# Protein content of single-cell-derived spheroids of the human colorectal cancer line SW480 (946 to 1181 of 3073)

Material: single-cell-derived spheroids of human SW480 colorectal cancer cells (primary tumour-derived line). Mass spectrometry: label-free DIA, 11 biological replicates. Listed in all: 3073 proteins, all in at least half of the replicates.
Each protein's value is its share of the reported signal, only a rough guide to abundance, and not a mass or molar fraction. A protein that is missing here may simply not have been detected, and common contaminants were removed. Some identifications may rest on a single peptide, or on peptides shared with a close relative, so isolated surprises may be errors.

| Symbol | Protein id | Description | Amount (%) |
| --- | --- | --- | --- |
| CLNS1A | P54105 | Methylosome subunit pICln | 0.015 |
| RANBP2 | P49792 | E3 SUMO-protein ligase RanBP2 | 0.015 |
| SEC24C | P53992 | Protein transport protein Sec24C | 0.014 |
| ADA | P00813 | Adenosine deaminase | 0.014 |
| FARSB | Q9NSD9 | Phenylalanine--tRNA ligase beta subunit | 0.014 |
| COX7C | P15954 | Cytochrome c oxidase subunit 7C, mitochondrial | 0.014 |
| RBM25 | P49756 | RNA-binding protein 25 | 0.014 |
| RECQL | P46063 | ATP-dependent DNA helicase Q1 | 0.014 |
| ZNF326 | Q5BKZ1 | DBIRD complex subunit ZNF326 | 0.014 |
| CREBZF | Q9NS37 | CREB/ATF bZIP transcription factor | 0.014 |
| LMO7 | Q8WWI1 | LIM domain only protein 7 | 0.014 |
| HMGN1 | P05114 | Non-histone chromosomal protein HMG-14 | 0.014 |
| DNM1L | O00429 | Dynamin-1-like protein | 0.014 |
| CYRIB | Q9NUQ9 | CYFIP-related Rac1 interactor B | 0.014 |
| CSRP1 | P21291 | Cysteine and glycine-rich protein 1 | 0.014 |
| PLS1 | Q14651 | Plastin-1 | 0.014 |
| CCAR1 | Q8IX12 | Cell division cycle and apoptosis regulator protein 1 | 0.014 |
| XPO1 | O14980 | Exportin-1 | 0.014 |
| HINT1 | P49773 | Adenosine 5'-monophosphoramidase HINT1 | 0.014 |
| UBQLN1 | Q9UMX0 | Ubiquilin-1 | 0.014 |
| MYLK3/MYLK4/MYLK2 | Q32MK0 | Myosin light chain kinase 3 | 0.014 |
| BACC1 | Q8IXM2 | BPTF-associated chromatin complex component 1 | 0.014 |
| PSMD6 | Q15008 | 26S proteasome non-ATPase regulatory subunit 6 | 0.014 |
| VAPB | O95292 | Vesicle-associated membrane protein-associated protein B/C | 0.014 |
| LAMTOR3 | Q9UHA4 | Ragulator complex protein LAMTOR3 | 0.014 |
| SF3B6 | Q9Y3B4 | Splicing factor 3B subunit 6 | 0.014 |
| ARF5 | P84085 | ADP-ribosylation factor 5 | 0.014 |
| ACTR1A | P61163 | Alpha-centractin | 0.014 |
| TMED10 | P49755 | Transmembrane emp24 domain-containing protein 10 | 0.014 |
| FDFT1 | P37268 | Squalene synthase | 0.014 |
| ACY1 | Q03154 | Aminoacylase-1 | 0.014 |
| KIF5B | P33176 | Kinesin-1 heavy chain | 0.014 |
| TMX1 | Q9H3N1 | Thioredoxin-related transmembrane protein 1 | 0.014 |
| CPNE3 | O75131 | Copine-3 | 0.014 |
| APCS | P02743 | Serum amyloid P-component | 0.014 |
| RPL18A | Q02543 | Large ribosomal subunit protein eL20 | 0.014 |
| HUWE1 | Q7Z6Z7 | E3 ubiquitin-protein ligase HUWE1 | 0.014 |
| SLC2A1 | P11166 | Solute carrier family 2, facilitated glucose transporter member 1 | 0.014 |
| GLA | P06280 | Alpha-galactosidase A | 0.014 |
| GPS1 | Q13098 | COP9 signalosome complex subunit 1 | 0.014 |
| LAD1 | O00515 | Ladinin-1 | 0.014 |
| RAD50 | Q92878 | DNA repair protein RAD50 | 0.014 |
| QARS1 | P47897 | Glutamine--tRNA ligase | 0.014 |
| APIP | Q96GX9 | Methylthioribulose-1-phosphate dehydratase | 0.014 |
| SCP2 | P22307 | Sterol carrier protein 2 | 0.014 |
| MTREX | P42285 | Exosome RNA helicase MTR4 | 0.014 |
| UTP15 | Q8TED0 | U3 small nucleolar RNA-associated protein 15 homolog | 0.014 |
| SF3B2 | Q13435 | Splicing factor 3B subunit 2 | 0.014 |
| RTN4 | Q9NQC3 | Reticulon-4 | 0.014 |
| NIP7 | Q9Y221 | 60S ribosome subunit biogenesis protein NIP7 homolog | 0.014 |
| NUP205 | Q92621 | Nuclear pore complex protein Nup205 | 0.014 |
| ARL3 | P36405 | ADP-ribosylation factor-like protein 3 | 0.014 |
| NDUFV1 | P49821 | NADH dehydrogenase [ubiquinone] flavoprotein 1, mitochondrial | 0.014 |
| AFDN | P55196 | Afadin | 0.014 |
| SELENBP1 | Q13228 | Methanethiol oxidase | 0.014 |
| MCM6 | Q14566 | DNA replication licensing factor MCM6 | 0.014 |
| NCEH1 | Q6PIU2 | Neutral cholesterol ester hydrolase 1 | 0.014 |
| RFC4 | P35249 | Replication factor C subunit 4 | 0.014 |
| GRSF1 | Q12849 | G-rich sequence factor 1 | 0.014 |
| CMC2 | Q9NRP2 | COX assembly mitochondrial protein 2 homolog | 0.014 |
| CDC37 | Q16543 | Hsp90 co-chaperone Cdc37 | 0.014 |
| IPO7 | O95373 | Importin-7 | 0.014 |
| GSTK1 | Q9Y2Q3 | Glutathione S-transferase kappa 1 | 0.014 |
| POLR2I | P36954 | DNA-directed RNA polymerase II subunit RPB9 | 0.014 |
| SNRPB/SNRPN | P14678 | Small nuclear ribonucleoprotein-associated proteins B and B' | 0.014 |
| MPST | P25325 | 3-mercaptopyruvate sulfurtransferase | 0.014 |
| SNRPB2 | P08579 | U2 small nuclear ribonucleoprotein B'' | 0.014 |
| SLC25A10 | Q9UBX3 | Mitochondrial dicarboxylate carrier | 0.014 |
| ARAP1 | Q96P48 | Arf-GAP with Rho-GAP domain, ANK repeat and PH domain-containing protein 1 | 0.014 |
| NCBP1 | Q09161 | Nuclear cap-binding protein subunit 1 | 0.014 |
| ARF4 | P18085 | ADP-ribosylation factor 4 | 0.014 |
| LCK | P06239 | Tyrosine-protein kinase Lck | 0.013 |
| RAB6A | P20340 | Ras-related protein Rab-6A | 0.013 |
| NUTF2 | P61970 | Nuclear transport factor 2 | 0.013 |
| RO60 | P10155 | RNA-binding protein RO60 | 0.013 |
| ARPC5L | Q9BPX5 | Actin-related protein 2/3 complex subunit 5-like protein | 0.013 |
| DDX19B | Q9UMR2 | ATP-dependent RNA helicase DDX19B | 0.013 |
| LBR | Q14739 | Delta(14)-sterol reductase LBR | 0.013 |
| TCEA1 | P23193 | Transcription elongation factor A protein 1 | 0.013 |
| SUCLG1 | P53597 | Succinate--CoA ligase [ADP/GDP-forming] subunit alpha, mitochondrial | 0.013 |
| NOP58 | Q9Y2X3 | Nucleolar protein 58 | 0.013 |
| GPX2 | P18283 | Glutathione peroxidase 2 | 0.013 |
| LSM3 | P62310 | U6 snRNA-associated Sm-like protein LSm3 | 0.013 |
| TBC1D8B | Q0IIM8 | TBC1 domain family member 8B | 0.013 |
| TOMM70 | O94826 | Mitochondrial import receptor subunit TOM70 | 0.013 |
| ATP5PF | P18859 | ATP synthase peripheral stalk subunit F6, mitochondrial | 0.013 |
| SEPTIN7 | Q16181 | Septin-7 | 0.013 |
| SERPINB5 | P36952 | Serpin B5 | 0.013 |
| DIS3 | Q9Y2L1 | Exosome complex exonuclease RRP44 | 0.013 |
| HLA-A | P04439 | HLA class I histocompatibility antigen, A alpha chain | 0.013 |
| PPME1 | Q9Y570 | Protein phosphatase methylesterase 1 | 0.013 |
| ATP6V1G1 | O75348 | V-type proton ATPase subunit G 1 | 0.013 |
| CBR1 | P16152 | Carbonyl reductase [NADPH] 1 | 0.013 |
| EIF3E | P60228 | Eukaryotic translation initiation factor 3 subunit E | 0.013 |
| RANBP3 | Q9H6Z4 | Ran-binding protein 3 | 0.013 |
| CSTF3 | Q12996 | Cleavage stimulation factor subunit 3 | 0.013 |
| SFN | P31947 | 14-3-3 protein sigma | 0.013 |
| ALDH7A1 | P49419 | Alpha-aminoadipic semialdehyde dehydrogenase | 0.013 |
| SNW1 | Q13573 | SNW domain-containing protein 1 | 0.013 |
| SMARCA5 | O60264 | SWI/SNF-related matrix-associated actin-dependent regulator of chromatin subfamily A member 5 | 0.013 |
| IDH2 | P48735 | Isocitrate dehydrogenase [NADP], mitochondrial | 0.013 |
| MRGBP | Q9NV56 | MRG/MORF4L-binding protein | 0.013 |
| SNX1 | Q13596 | Sorting nexin-1 | 0.013 |
| MAT2B | Q9NZL9 | Methionine adenosyltransferase 2 subunit beta | 0.013 |
| TXNRD1 | Q16881 | Thioredoxin reductase 1, cytoplasmic | 0.013 |
| PHGDH | O43175 | D-3-phosphoglycerate dehydrogenase | 0.013 |
| CLTCL1 | P53675 | Clathrin heavy chain 2 | 0.013 |
| FLNB | O75369 | Filamin-B | 0.013 |
| DENR | O43583 | Density-regulated protein | 0.013 |
| FAM98B | Q52LJ0 | Protein FAM98B | 0.013 |
| ACSL4 | O60488 | Long-chain-fatty-acid--CoA ligase 4 | 0.013 |
| VARS1 | P26640 | Valine--tRNA ligase | 0.013 |
| MESD | Q14696 | LRP chaperone MESD | 0.013 |
| BIN1 | O00499 | Myc box-dependent-interacting protein 1 | 0.013 |
| SF3B1 | O75533 | Splicing factor 3B subunit 1 | 0.013 |
| MCM2 | P49736 | DNA replication licensing factor MCM2 | 0.013 |
| PTPA | Q15257 | Serine/threonine-protein phosphatase 2A activator | 0.013 |
| DEK | P35659 | Protein DEK | 0.013 |
| IARS1 | P41252 | Isoleucine--tRNA ligase, cytoplasmic | 0.013 |
| TFRC | P02786 | Transferrin receptor protein 1 | 0.013 |
| THOP1 | P52888 | Thimet oligopeptidase | 0.012 |
| NUP98 | P52948 | Nuclear pore complex protein Nup98-Nup96 | 0.012 |
| DAD1 | P61803 | Dolichyl-diphosphooligosaccharide--protein glycosyltransferase subunit DAD1 | 0.012 |
| CNP | P09543 | 2',3'-cyclic-nucleotide 3'-phosphodiesterase | 0.012 |
| SEPTIN9 | Q9UHD8 | Septin-9 | 0.012 |
| RDH11 | Q8TC12 | Retinol dehydrogenase 11 | 0.012 |
| PAFAH1B1 | P43034 | Platelet-activating factor acetylhydrolase IB subunit beta | 0.012 |
| TOMM40 | O96008 | Mitochondrial import receptor subunit TOM40 homolog | 0.012 |
| AK6 | Q9Y3D8 | Adenylate kinase isoenzyme 6 | 0.012 |
| CD9 | P21926 | CD9 antigen | 0.012 |
| ARFIP1 | P53367 | Arfaptin-1 | 0.012 |
| WDR12 | Q9GZL7 | Ribosome biogenesis protein WDR12 | 0.012 |
| GYG1 | P46976 | Glycogenin-1 | 0.012 |
| TRAPPC3 | O43617 | Trafficking protein particle complex subunit 3 | 0.012 |
| ARHGAP17 | Q68EM7 | Rho GTPase-activating protein 17 | 0.012 |
| VPS29 | Q9UBQ0 | Vacuolar protein sorting-associated protein 29 | 0.012 |
| HSDL2 | Q6YN16 | Hydroxysteroid dehydrogenase-like protein 2 | 0.012 |
| CD46 | P15529 | Membrane cofactor protein | 0.012 |
| UGP2 | Q16851 | UTP--glucose-1-phosphate uridylyltransferase | 0.012 |
| DNM2 | P50570 | Dynamin-2 | 0.012 |
| ARPC1B | O15143 | Actin-related protein 2/3 complex subunit 1B | 0.012 |
| CKMT1A | P12532 | Creatine kinase U-type, mitochondrial | 0.012 |
| CHMP4B | Q9H444 | Charged multivesicular body protein 4b | 0.012 |
| GSR | P00390 | Glutathione reductase, mitochondrial | 0.012 |
| ACOT1 | Q86TX2 | Acyl-coenzyme A thioesterase 1 | 0.012 |
| PFDN5 | Q99471 | Prefoldin subunit 5 | 0.012 |
| RAE1 | P78406 | mRNA export factor RAE1 | 0.012 |
| CNPY2 | Q9Y2B0 | Protein canopy homolog 2 | 0.012 |
| OCIAD2 | Q56VL3 | OCIA domain-containing protein 2 | 0.012 |
| TUBB6 | Q9BUF5 | Tubulin beta-6 chain | 0.012 |
| GMPR2 | Q9P2T1 | GMP reductase 2 | 0.012 |
| RAB8A | P61006 | Ras-related protein Rab-8A | 0.012 |
| DNAJB1 | P25685 | DnaJ homolog subfamily B member 1 | 0.012 |
| CBX1 | P83916 | Chromobox protein homolog 1 | 0.012 |
| SRSF11 | Q05519 | Serine/arginine-rich splicing factor 11 | 0.012 |
| PABPC4 | Q13310 | Polyadenylate-binding protein 4 | 0.012 |
| DPY30 | Q9C005 | Protein dpy-30 homolog | 0.012 |
| KLC1 | Q07866 | Kinesin light chain 1 | 0.012 |
| VBP1 | P61758 | Prefoldin subunit 3 | 0.012 |
| ITPR2 | Q14571 | Inositol 1,4,5-trisphosphate-gated calcium channel ITPR2 | 0.012 |
| MARS1 | P56192 | Methionine--tRNA ligase, cytoplasmic | 0.012 |
| CZIB | Q9NWV4 | CXXC motif containing zinc binding protein | 0.012 |
| NCSTN | Q92542 | Nicastrin | 0.012 |
| LRRC47 | Q8N1G4 | Leucine-rich repeat-containing protein 47 | 0.012 |
| PSPC1 | Q8WXF1 | Paraspeckle component 1 | 0.012 |
| TERF2IP | Q9NYB0 | Telomeric repeat-binding factor 2-interacting protein 1 | 0.012 |
| RPS6KA3 | P51812 | Ribosomal protein S6 kinase alpha-3 | 0.012 |
| GPT2 | Q8TD30 | Alanine aminotransferase 2 | 0.012 |
| MYH10 | P35580 | Myosin-10 | 0.012 |
| ADSL | P30566 | Adenylosuccinate lyase | 0.012 |
| ITGB4 | P16144 | Integrin beta-4 | 0.012 |
| NAMPT | P43490 | Nicotinamide phosphoribosyltransferase | 0.012 |
| RPA1 | P27694 | Replication protein A 70 kDa DNA-binding subunit | 0.012 |
| TPD52 | P55327 | Tumor protein D52 | 0.012 |
| IST1 | P53990 | IST1 homolog | 0.012 |
| TNS3 | Q68CZ2 | Tensin-3 | 0.012 |
| BPNT1 | O95861 | 3'(2'),5'-bisphosphate nucleotidase 1 | 0.012 |
| AIMP2 | Q13155 | Aminoacyl tRNA synthase complex-interacting multifunctional protein 2 | 0.012 |
| IMPA1 | P29218 | Inositol monophosphatase 1 | 0.012 |
| USP7 | Q93009 | Ubiquitin carboxyl-terminal hydrolase 7 | 0.012 |
| GLO1 | Q04760 | Lactoylglutathione lyase | 0.012 |
| FDXR | P22570 | NADPH:adrenodoxin oxidoreductase, mitochondrial | 0.012 |
| NDUFS3 | O75489 | NADH dehydrogenase [ubiquinone] iron-sulfur protein 3, mitochondrial | 0.012 |
| OXCT1 | P55809 | Succinyl-CoA:3-ketoacid coenzyme A transferase 1, mitochondrial | 0.012 |
| SHQ1 | Q6PI26 | Protein SHQ1 homolog | 0.012 |
| RNASEH2C | Q8TDP1 | Ribonuclease H2 subunit C | 0.012 |
| FKBP2 | P26885 | Peptidyl-prolyl cis-trans isomerase FKBP2 | 0.012 |
| SUMF2 | Q8NBJ7 | Inactive C-alpha-formylglycine-generating enzyme 2 | 0.012 |
| RBM4 | Q9BWF3 | RNA-binding protein 4 | 0.012 |
| SDC1 | P18827 | Syndecan-1 | 0.012 |
| APOO | Q9BUR5 | MICOS complex subunit MIC26 | 0.011 |
| MBD3 | O95983 | Methyl-CpG-binding domain protein 3 | 0.011 |
| NOMO1 | Q15155 | BOS complex subunit NOMO1 | 0.011 |
| SH3BGRL | O75368 | Adapter SH3BGRL | 0.011 |
| HTATSF1 | O43719 | 17S U2 SnRNP complex component HTATSF1 | 0.011 |
| NDUFAF2 | Q8N183 | NADH dehydrogenase [ubiquinone] 1 alpha subcomplex assembly factor 2 | 0.011 |
| FGF2 | P09038 | Fibroblast growth factor 2 | 0.011 |
| FGL2 | Q14314 | Fibroleukin | 0.011 |
| SUCLA2 | Q9P2R7 | Succinate--CoA ligase [ADP-forming] subunit beta, mitochondrial | 0.011 |
| FAM136A | Q96C01 | Protein FAM136A | 0.011 |
| NDUFA9 | Q16795 | NADH dehydrogenase [ubiquinone] 1 alpha subcomplex subunit 9, mitochondrial | 0.011 |
| PPID | Q08752 | Peptidyl-prolyl cis-trans isomerase D | 0.011 |
| NUCB2 | P80303 | Nucleobindin-2 | 0.011 |
| LAP3 | P28838 | Cytosol aminopeptidase | 0.011 |
| GNAI3 | P08754 | Guanine nucleotide-binding protein G(i) subunit alpha-3 | 0.011 |
| THOC2 | Q8NI27 | THO complex subunit 2 | 0.011 |
| GTF2F2 | P13984 | General transcription factor IIF subunit 2 | 0.011 |
| AKR7A2 | O43488 | Aflatoxin B1 aldehyde reductase member 2 | 0.011 |
| CNN3 | Q15417 | Calponin-3 | 0.011 |
| TOR1AIP1 | Q5JTV8 | Torsin-1A-interacting protein 1 | 0.011 |
| SFXN1 | Q9H9B4 | Sideroflexin-1 | 0.011 |
| FAH | P16930 | Fumarylacetoacetase | 0.011 |
| ATP5PB | P24539 | ATP synthase peripheral stalk subunit b, mitochondrial | 0.011 |
| STAU1 | O95793 | Double-stranded RNA-binding protein Staufen homolog 1 | 0.011 |
| SAFB | Q15424 | Scaffold attachment factor B1 | 0.011 |
| G3BP2 | Q9UN86 | Ras GTPase-activating protein-binding protein 2 | 0.011 |
| GSN | P06396 | Gelsolin | 0.011 |
| HNRNPUL1 | Q9BUJ2 | Heterogeneous nuclear ribonucleoprotein U-like protein 1 | 0.011 |
| OCIAD1 | Q9NX40 | OCIA domain-containing protein 1 | 0.011 |
| HEBP2 | Q9Y5Z4 | Heme-binding protein 2 | 0.011 |
| CTNNBL1 | Q8WYA6 | Beta-catenin-like protein 1 | 0.011 |
| DIABLO | Q9NR28 | Diablo IAP-binding mitochondrial protein | 0.011 |
| UFL1 | O94874 | E3 UFM1-protein ligase 1 | 0.011 |
| CHORDC1 | Q9UHD1 | Cysteine and histidine-rich domain-containing protein 1 | 0.011 |
| TFG | Q92734 | Protein TFG | 0.011 |
| PCNP | Q8WW12 | PEST proteolytic signal-containing nuclear protein | 0.011 |
| NOSIP | Q9Y314 | Nitric oxide synthase-interacting protein | 0.011 |
| HP1BP3 | Q5SSJ5 | Heterochromatin protein 1-binding protein 3 | 0.011 |
| REEP5 | Q00765 | Receptor expression-enhancing protein 5 | 0.011 |
| ASAH1 | Q13510 | Acid ceramidase | 0.011 |
| GPX4 | P36969 | Phospholipid hydroperoxide glutathione peroxidase GPX4 | 0.011 |
| RAB14 | P61106 | Ras-related protein Rab-14 | 0.011 |
| MAP4 | P27816 | Microtubule-associated protein 4 | 0.011 |
| CP | P00450 | Ceruloplasmin | 0.011 |
| SLC25A4 | P12235 | ADP/ATP translocase 1 | 0.011 |
| ACAD9 | Q9H845 | Complex I assembly factor ACAD9, mitochondrial | 0.011 |